ZMO0221 (Transcriptional regulator, CarD family), Zymomonas mobilis

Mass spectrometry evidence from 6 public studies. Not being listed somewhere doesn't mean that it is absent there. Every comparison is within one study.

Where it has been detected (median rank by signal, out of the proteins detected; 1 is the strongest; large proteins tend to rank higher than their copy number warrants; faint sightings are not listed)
• cultured cells  no. 490 of 1500 (6 studies, 230 to 640)

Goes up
• 100% hydrolysate vs minimal medium, in Zymomonas mobilis ZM4 cultures grown anaerobically: 2.3× (n=3)

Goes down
• cellobiose-adapted growth vs glucose growth, in cell pellets of Zymomonas mobilis ZM4 expressing Caulobacter crescentus glycosyl hydrolase GH3: 3.6× (n=3)
• sucrose-adapted growth vs glucose growth, in cell pellets of Zymomonas mobilis ZM4 expressing Caulobacter crescentus glycosyl hydrolase GH3: 1.7× (n=3)
• cellobiose-adapted growth vs glucose growth, in extracellular fraction (culture supernatant) of Zymomonas mobilis ZM4 expressing Caulobacter crescentus glycosyl hydrolase GH3: 1.6× (n=3)
• aerobic vs anaerobic growth, rich medium, growth phase, in Zymomonas mobilis ZM4 cells grown in rich medium with glucose: 1.5× (n=3)
• aerobic vs anaerobic growth, rich medium, stationary phase, in Zymomonas mobilis ZM4 cells grown in rich medium with glucose: 2.4× (n=3)
• minimal vs rich medium, anaerobic, stationary phase, in Zymomonas mobilis ZM4 cells grown in minimal medium with glucose vs Zymomonas mobilis ZM4 cells grown in rich medium with glucose: 1.8× (n=3)
• ammonium-limited shift to N2 fixation (1 h) vs ammonium-replete control at 1 h, in anaerobic minimal-medium cultures of Zymomonas mobilis ZM4 grown on glucose: 1.5× (n=2)
• ammonium-limited shift to N2 fixation (2 h) vs ammonium-replete control at 2 h, in anaerobic minimal-medium cultures of Zymomonas mobilis ZM4 grown on glucose: 3.1× (n=2)
• 6 h vs first sample during ammonium-limited shift to N2 fixation, in anaerobic minimal-medium cultures of Zymomonas mobilis ZM4 grown on glucose: 2.2× (n=3)
• 0.3 M ethanol vs untreated minimal medium, in Zymomonas mobilis ZM4 cultures grown anaerobically: 1.7× (n=3)
• 0.6 M ethanol vs untreated minimal medium, in Zymomonas mobilis ZM4 cultures grown anaerobically: 1.8× (n=3)
• 0.8 M ethanol vs untreated minimal medium, in Zymomonas mobilis ZM4 cultures grown anaerobically: 1.8× (n=3)
• 0.15 M isobutanol vs untreated minimal medium, in Zymomonas mobilis ZM4 cultures grown anaerobically: 1.9× (n=4)